## EGM_06770 – NIPSNAP domain-containing protein in Macaca fascicularis

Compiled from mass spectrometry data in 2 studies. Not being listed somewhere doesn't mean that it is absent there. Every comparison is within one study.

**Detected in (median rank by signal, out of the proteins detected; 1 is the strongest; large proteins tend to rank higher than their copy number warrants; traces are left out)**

spinal cord [rank 1300 of 5200 (1 study)]
liver [rank 1300 of 4300 (1 study)]
cerebral cortex [rank 1900 of 5300 (1 study)]